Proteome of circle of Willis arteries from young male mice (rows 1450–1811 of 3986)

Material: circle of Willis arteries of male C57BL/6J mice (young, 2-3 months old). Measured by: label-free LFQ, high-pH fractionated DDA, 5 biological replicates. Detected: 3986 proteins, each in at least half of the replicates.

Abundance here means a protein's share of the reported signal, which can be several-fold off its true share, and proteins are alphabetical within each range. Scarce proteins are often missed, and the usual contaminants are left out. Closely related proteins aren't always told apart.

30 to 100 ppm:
Aak1 (AP2-associated protein kinase 1); Aars1 (Alanine--tRNA ligase, cytoplasmic); Abca9 (ATP-binding cassette sub-family A member 9); Abhd12 (Lysophosphatidylserine lipase ABHD12); Abhd16a (Phosphatidylserine lipase ABHD16A); Abr (Active breakpoint cluster region-related protein); Abracl (Costars family protein ABRACL); Acyp1 (Acylphosphatase-1).
Adam23 (Disintegrin and metalloproteinase domain-containing protein 23); Adcy5 (Adenylate cyclase type 5); Adk (Adenosine kinase); Adrm1 (Proteasomal ubiquitin receptor ADRM1); Adsl (Adenylosuccinate lyase); Afdn (Afadin); Agk (Acylglycerol kinase, mitochondrial); Ahcyl1 (S-adenosylhomocysteine hydrolase-like protein 1).
Ahsa1 (Activator of 90 kDa heat shock protein ATPase homolog 1); Ak2 (Adenylate kinase 2, mitochondrial); Amt (Aminomethyltransferase, mitochondrial); Anln (Anillin); Ap1m1 (AP-1 complex subunit mu-1); Ap3b1 (AP-3 complex subunit beta-1); Apex1 (DNA repair nuclease/redox regulator APEX1); Api5 (Apoptosis inhibitor 5).
Apod (Apolipoprotein D); Appl1 (DCC-interacting protein 13-alpha); Arglu1 (Arginine and glutamate-rich protein 1); Arl3 (ADP-ribosylation factor-like protein 3); Armc10 (Armadillo repeat-containing protein 10); As3mt (Arsenite methyltransferase); Atad1 (Outer mitochondrial transmembrane helix translocase); Atp6v1g1 (V-type proton ATPase subunit G 1).
Atxn10 (Ataxin-10); B2m (Beta-2-microglobulin); Bin1 (Myc box-dependent-interacting protein 1); Blmh (Bleomycin hydrolase); Blvra (Biliverdin reductase A); Bpnt1 (3'(2'),5'-bisphosphate nucleotidase 1); Ca1 (Carbonic anhydrase 1); Camk2d (Calcium/calmodulin-dependent protein kinase type II subunit delta).
Camk2g (Calcium/calmodulin-dependent protein kinase type II subunit gamma); Cbx1 (Chromobox protein homolog 1); Ccar2 (Cell cycle and apoptosis regulator protein 2); Ccz1 (Vacuolar fusion protein CCZ1 homolog); Cd163 (Scavenger receptor cysteine-rich type 1 protein M130); Celf2 (CUGBP Elav-like family member 2); Chd4 (Chromodomain-helicase-DNA-binding protein 4); Chga (Chromogranin-A).
Chgb (Secretogranin-1); Chmp5 (Charged multivesicular body protein 5); Cisd2 (CDGSH iron-sulfur domain-containing protein 2); Ckm (Creatine kinase M-type); Clasp2 (CLIP-associating protein 2); Clip2 (CAP-Gly domain-containing linker protein 2); Clptm1 (Putative lipid scramblase CLPTM1); Clybl (Citramalyl-CoA lyase, mitochondrial).
Cmpk1 (UMP-CMP kinase); Cmpk2 (UMP-CMP kinase 2, mitochondrial); Cnbp (CCHC-type zinc finger nucleic acid binding protein); Col11a1 (Collagen alpha-1(XI) chain); Col4a2 (Collagen alpha-2(IV) chain); Col6a2 (Collagen alpha-2(VI) chain); Copb2 (Coatomer subunit beta'); Cops2 (COP9 signalosome complex subunit 2).
Cops5 (COP9 signalosome complex subunit 5); Coq9 (Ubiquinone biosynthesis protein COQ9, mitochondrial); Cpne1 (Copine-1); Cr1l (Complement component receptor 1-like protein); Creld2 (Protein disulfide isomerase Creld2); Crk (Adapter molecule crk); Cspg4 (Chondroitin sulfate proteoglycan 4); Ctnnd1 (Catenin delta-1).
Ctsz (Cathepsin Z); Cyb5r1 (NADH-cytochrome b5 reductase 1); Cyp2d22 (Cytochrome P450); Dctn3 (Dynactin subunit 3); Ddb1 (DNA damage-binding protein 1); Dek (Protein DEK); Denr (Density-regulated protein); Dhx15 (ATP-dependent RNA helicase DHX15).
Dmd (Dystrophin); Dmxl2 (DmX-like protein 2); Dnaja1 (DnaJ homolog subfamily A member 1); Dnajb4 (DnaJ homolog subfamily B member 4); Dnajc10 (DnaJ homolog subfamily C member 10); Dnajc3 (DnaJ homolog subfamily C member 3); Dnajc6 (Auxilin); Dpp3 (Dipeptidyl peptidase 3).
Dpysl4 (Dihydropyrimidinase-related protein 4); Dtd1 (D-aminoacyl-tRNA deacylase 1); Dusp3 (Dual specificity protein phosphatase 3); Dync1li1 (Cytoplasmic dynein 1 light intermediate chain 1); Dynlrb1 (Dynein light chain roadblock-type 1); Eif3e (Eukaryotic translation initiation factor 3 subunit E); Eif3f (Eukaryotic translation initiation factor 3 subunit F); Eif3g (Eukaryotic translation initiation factor 3 subunit G).
Eif3h (Eukaryotic translation initiation factor 3 subunit H); Eif3j1/Eif3j2 (Eukaryotic translation initiation factor 3 subunit J-A); Eif3k (Eukaryotic translation initiation factor 3 subunit K); Eif3l (Eukaryotic translation initiation factor 3 subunit L); Eif4a3 (Eukaryotic initiation factor 4A-III); Eif4e (Eukaryotic translation initiation factor 4E); Eif4g1 (Eukaryotic translation initiation factor 4 gamma 1); Eif5 (Eukaryotic translation initiation factor 5).
Elovl1 (Very long chain fatty acid elongase 1); Emc1 (ER membrane protein complex subunit 1); Ensa (Alpha-endosulfine); Entpd1 (Ectonucleoside triphosphate diphosphohydrolase 1); Entpd2 (Ectonucleoside triphosphate diphosphohydrolase 2); Epb41 (Protein 4.1); Epb41l1 (Erythrocyte membrane protein band 4.1 like 1); Ethe1 (Persulfide dioxygenase ETHE1, mitochondrial).
Fabp3 (Fatty acid-binding protein, heart); Fam162a (Protein FAM162A); Fbxo2 (F-box only protein 2); Fdps (Farnesyl pyrophosphate synthase); Fdx1 (Adrenodoxin, mitochondrial); Fkbp5 (Peptidyl-prolyl cis-trans isomerase FKBP5); Fkbp8 (Peptidyl-prolyl cis-trans isomerase FKBP8); Flot1 (Flotillin-1).
Fmo1 (Flavin-containing monooxygenase 1); G6pdx (Glucose-6-phosphate 1-dehydrogenase X); Gabarapl2 (Gamma-aminobutyric acid receptor-associated protein-like 2); Gart (Trifunctional purine biosynthetic protein adenosine-3); Ggt7 (Glutathione hydrolase 7); Gk (Glycerol kinase); Glrx5 (Glutaredoxin-related protein 5, mitochondrial); Gltp (Glycolipid transfer protein).
Gm45837 (Phosphodiesterase); Gmfb (Glia maturation factor beta); Gnai3 (Guanine nucleotide-binding protein G(i) subunit alpha-3); Gpd1 (Glycerol-3-phosphate dehydrogenase [NAD(+)], cytoplasmic); Grpel1 (GrpE protein homolog 1, mitochondrial); Gstt3 (glutathione transferase); Gucy1b1 (Guanylate cyclase soluble subunit beta-1); H2-D1 (H-2 class I histocompatibility antigen, D-B alpha chain).
Hdac1 (Histone deacetylase 1); Hectd4 (HECT domain E3 ubiquitin protein ligase 4); Hepacam (Hepatic and glial cell adhesion molecule); Hexb (Beta-hexosaminidase subunit beta); Hmga1 (High mobility group protein HMG-I/HMG-Y); Hmox2 (Heme oxygenase 2); Hnrnpdl (Heterogeneous nuclear ribonucleoprotein D-like); Hnrnph3 (Heterogeneous nuclear ribonucleoprotein H3).
Hpcal4 (Hippocalcin-like protein 4); Hras (GTPase HRas); Hsd17b4 (Peroxisomal multifunctional enzyme type 2); Ifit1 (Antiviral innate immune response effector IFIT1); Ifitm3 (Interferon-induced transmembrane protein 3); Ilf3 (Interleukin enhancer-binding factor 3); Irgm1 (Immunity-related GTPase family M protein 1); Islr (Immunoglobulin superfamily containing leucine-rich repeat protein).
Ist1 (IST1 homolog); Itga2b (Integrin alpha-IIb); Itga5 (Integrin alpha-5); Itga6 (Integrin alpha-6); Itgav (Integrin alpha-V); Itm2b (Integral membrane protein 2B); Itpr1 (Inositol 1,4,5-trisphosphate-gated calcium channel ITPR1); Jup (Junction plakoglobin).
Kcnj13 (Inward rectifier potassium channel 13); Kgd4 (Alpha-ketoglutarate dehydrogenase component 4); Kif2a (Kinesin-like protein KIF2A); Kif5c (Kinesin heavy chain isoform 5C); Kpna3 (Importin subunit alpha-4); Kpna4 (Importin subunit alpha-3); Lama4 (Laminin subunit alpha-4); Lgmn (Legumain).
Lrrc8a (Volume-regulated anion channel subunit LRRC8A); Ly6c1 (Lymphocyte antigen 6C1); Mboat7 (Membrane-bound acylglycerophosphatidylinositol O-acyltransferase MBOAT7); Mcu (Calcium uniporter protein, mitochondrial); Mdp1 (Magnesium-dependent phosphatase 1); Me1 (NADP-dependent malic enzyme); Metap2 (Methionine aminopeptidase 2); Mfn2 (Mitofusin-2).
Mgst1 (Microsomal glutathione S-transferase 1); Mgst3 (Glutathione S-transferase 3, mitochondrial); Mpst (3-mercaptopyruvate sulfurtransferase); Mrpl12 (Large ribosomal subunit protein bL12m); Mtx2 (Metaxin-2); Mydgf (Myeloid-derived growth factor); Myef2 (Myelin expression factor 2); Myo6 (Unconventional myosin-VI).
Nae1 (NEDD8-activating enzyme E1 regulatory subunit); Nap1l1 (Nucleosome assembly protein 1-like 1); Napepld (N-acyl-phosphatidylethanolamine-hydrolyzing phospholipase D); Nars1 (Asparagine--tRNA ligase, cytoplasmic); Naxd (ATP-dependent (S)-NAD(P)H-hydrate dehydratase); Ncam2 (Neural cell adhesion molecule 2); Nckipsd (NCK-interacting protein with SH3 domain); Ndrg4 (Protein NDRG4).
Ndufab1 (Acyl carrier protein, mitochondrial); Ndufaf7 (Protein arginine methyltransferase NDUFAF7, mitochondrial); Ndufb8 (NADH dehydrogenase [ubiquinone] 1 beta subcomplex subunit 8, mitochondrial); Ndufv3 (NADH:ubiquinone oxidoreductase core subunit V3); Nes (Nestin); Nfs1 (Cysteine desulfurase); Nherf2 (Na(+)/H(+) exchange regulatory cofactor NHE-RF2); Nipsnap3b (Protein NipSnap homolog 3B).
Nomo1 (BOS complex subunit NOMO1); Nrcam (Neuronal cell adhesion molecule); Nrgn (Neurogranin); Nudc (Nuclear migration protein nudC); Nup214 (Nuclear pore complex protein Nup214); Ogdhl (2-oxoglutarate dehydrogenase-like, mitochondrial); Osbpl8 (Oxysterol-binding protein-related protein 8); Oxr1 (Oxidation resistance protein 1).
Oxsr1 (Serine/threonine-protein kinase OSR1); Pafah1b1 (Platelet-activating factor acetylhydrolase IB subunit beta); Pam (Peptidyl-glycine alpha-amidating monooxygenase); Pcbd2 (4a-hydroxytetrahydrobiopterin dehydratase); Pdap1 (28 kDa heat- and acid-stable phosphoprotein); Pde1b (Dual specificity calcium/calmodulin-dependent 3',5'-cyclic nucleotide phosphodiesterase 1B); Pdk3 ([Pyruvate dehydrogenase (acetyl-transferring)] kinase isozyme 3, mitochondrial); Pds5b (Sister chromatid cohesion protein PDS5 homolog B).
Pdxp (Chronophin); Pgls (6-phosphogluconolactonase); Pgrmc2 (Membrane-associated progesterone receptor component 2); Phf24 (PHD finger protein 24); Phka1 (Phosphorylase b kinase regulatory subunit alpha, skeletal muscle isoform); Phyhip (Phytanoyl-CoA hydroxylase-interacting protein); Phyhipl (Phytanoyl-CoA hydroxylase-interacting protein-like); Pitrm1 (Presequence protease, mitochondrial).
Plin3 (Perilipin-3); Plscr3 (Phospholipid scramblase 3); Pmpca (Mitochondrial-processing peptidase subunit alpha); Podxl (Podocalyxin); Ppa2 (Inorganic pyrophosphatase 2, mitochondrial); Ppfia1 (Ppfia1 protein); Ppid (Peptidyl-prolyl cis-trans isomerase D); Ppm1a (Protein phosphatase 1A).
Ppp1cc (Serine/threonine-protein phosphatase PP1-gamma catalytic subunit); Ppp2r5a (Serine/threonine-protein phosphatase 2A 56 kDa regulatory subunit alpha isoform); Ppp2r5d (Serine/threonine-protein phosphatase 2A 56 kDa regulatory subunit); Ppt1 (Palmitoyl-protein thioesterase 1); Prkar1a (cAMP-dependent protein kinase type I-alpha regulatory subunit); Prkce (Protein kinase C epsilon type); Prodh (Proline dehydrogenase 1, mitochondrial); Prpf40a (Pre-mRNA-processing factor 40 homolog A).
Prrt2 (Proline-rich transmembrane protein 2); Psat1 (Phosphoserine aminotransferase); Psma5 (Proteasome subunit alpha type-5); Psmc2 (26S proteasome regulatory subunit 7); Psmc3 (26S proteasome regulatory subunit 6A); Psmc6 (26S proteasome regulatory subunit 10B); Psmd11 (26S proteasome non-ATPase regulatory subunit 11); Psmd6 (26S proteasome non-ATPase regulatory subunit 6).
Psmd7 (26S proteasome non-ATPase regulatory subunit 7); Psme1 (Proteasome activator complex subunit 1); Pspc1 (Paraspeckle component 1); Ptn (Pleiotrophin); Ptrh2 (Peptidyl-tRNA hydrolase 2, mitochondrial); Qki (KH domain-containing RNA-binding protein QKI); Rab21 (Ras-related protein Rab-21); Rab3b (Ras-related protein Rab-3B).
Rab6b (Ras-related protein Rab-6B); Rab8a (Ras-related protein Rab-8A); Rabgap1 (Rab GTPase-activating protein 1); Rabggta (Geranylgeranyl transferase type-2 subunit alpha); Rars1 (Arginine--tRNA ligase, cytoplasmic); Rbm39 (RNA-binding protein 39); Rdh11 (Retinol dehydrogenase 11); Reck (Reversion-inducing cysteine-rich protein with Kazal motifs).
Rer1 (Protein RER1); Rheb (GTP-binding protein Rheb); Rida (2-iminobutanoate/2-iminopropanoate deaminase); Rmdn1 (Regulator of microtubule dynamics protein 1); Rmdn3 (Regulator of microtubule dynamics protein 3); Rps12 (Small ribosomal subunit protein eS12); Rsl1d1 (Ribosomal L1 domain-containing protein 1); RTRAF (RNA transcription, translation and transport factor protein).
Ruvbl1 (RuvB-like 1); Ruvbl2 (RuvB-like 2); Sae1 (SUMO-activating enzyme subunit 1); Sar1a (small monomeric GTPase); Sart1 (U4/U6.U5 tri-snRNP-associated protein 1); Scarb2 (Lysosome membrane protein 2); Scfd1 (Sec1 family domain-containing protein 1); Scpep1 (Retinoid-inducible serine carboxypeptidase).
Sdhc (Succinate dehydrogenase cytochrome b560 subunit, mitochondrial); Sec23a (Protein transport protein Sec23A); Sec31a (Protein transport protein Sec31A); Sec61a1 (Protein transport protein Sec61 subunit alpha isoform 1); Sec62 (Translocation protein SEC62); Serpina1c/Serpina1a (Alpha-1-antitrypsin 1-3); Sf3a2 (Splicing factor 3A subunit 2); Sf3b2 (Splicing factor 3B subunit 2).
Sgta (Small glutamine-rich tetratricopeptide repeat-containing protein alpha); Slc14a1 (Urea transporter 1); Slc1a4 (Neutral amino acid transporter A); Slc25a51 (Mitochondrial nicotinamide adenine dinucleotide transporter SLC25A51); Slc38a3 (Sodium-coupled neutral amino acid transporter 3); Slc39a7 (Zinc transporter SLC39A7); Slc44a2 (Choline transporter-like protein 2); Slc47a1 (Multidrug and toxin extrusion protein 1).
Slc4a10 (Sodium-driven chloride bicarbonate exchanger); Slc7a2 (Cationic amino acid transporter 2); Slc7a5 (Large neutral amino acids transporter small subunit 1); Slc8a1 (Sodium/calcium exchanger 1); Slirp (SRA stem-loop-interacting RNA-binding protein, mitochondrial); Snap29 (Synaptosomal-associated protein 29); Snrnp200 (U5 small nuclear ribonucleoprotein 200 kDa helicase); Snrpe (Small nuclear ribonucleoprotein E).
Snrpf (Small nuclear ribonucleoprotein F); Snta1 (Alpha-1-syntrophin); Sntb2 (Beta-2-syntrophin); Snx1 (Sorting nexin-1); Snx12 (Sorting nexin-12); Sorbs3 (Vinexin); Sord (Sorbitol dehydrogenase); Spart (Spartin).
Spcs1 (Signal peptidase complex subunit 1); Srprb (Signal recognition particle receptor subunit beta); Ssbp1 (Single-stranded DNA-binding protein, mitochondrial); Sst (Somatostatin); Stat3 (Signal transducer and activator of transcription 3); Stk39 (STE20/SPS1-related proline-alanine-rich protein kinase); Strap (Serine-threonine kinase receptor-associated protein); Stt3b (Dolichyl-diphosphooligosaccharide--protein glycosyltransferase subunit STT3B).
Stx7 (Syntaxin-7); Syne3 (Nesprin-3); Synpo (Synaptopodin); Tars1 (Threonine--tRNA ligase 1, cytoplasmic); Tbca (Tubulin-specific chaperone A); Tfg (TFG protein); Tha1 (L-threonine aldolase); Thbd (Thrombomodulin).
Timm44 (Mitochondrial import inner membrane translocase subunit TIM44); Timm50 (Mitochondrial import inner membrane translocase subunit TIM50); Timm9 (Mitochondrial import inner membrane translocase subunit Tim9); Tinagl1 (Tubulointerstitial nephritis antigen-like); Tjp2 (Tight junction protein 2); Tmed2 (Transmembrane emp24 domain-containing protein 2); Tmem30a (Cell cycle control protein 50A); Tmem43 (Transmembrane protein 43).
Tmx4 (Thioredoxin-related transmembrane protein 4); Tollip (Toll-interacting protein); Tom1l2 (TOM1-like protein 2); Tomm22 (Mitochondrial import receptor subunit TOM22 homolog); Tomm40 (Mitochondrial import receptor subunit TOM40 homolog); Tpd52 (Tumor protein D52); Tra2b (Transformer-2 protein homolog beta); Trappc3 (Trafficking protein particle complex subunit 3).
Tsfm (Elongation factor Ts, mitochondrial); Twf1 (Twinfilin-1); Uba2 (SUMO-activating enzyme subunit 2); Ubap2l (Ubiquitin-associated protein 2-like); Ube2i (SUMO-conjugating enzyme UBC9); Ubtf (Nucleolar transcription factor 1); Ugt1a7/Ugt1a9/Ugt1a6 (UDP-glucuronosyltransferase 1A7); Uso1 (General vesicular transport factor p115).
Usp9x (Ubiquitin carboxyl-terminal hydrolase 9X); Vps39 (Vam6/Vps39-like protein); Vps45 (Vacuolar protein sorting-associated protein 45); Wasf2 (Actin-binding protein WASF2); Wfs1 (Wolframin); Wnk1 (Serine/threonine-protein kinase WNK1); Xpnpep1 (Xaa-Pro aminopeptidase 1); Xrcc6 (X-ray repair cross-complementing protein 6).
Zmpste24 (CAAX prenyl protease 1 homolog); Znf512 (Zinc finger protein 512).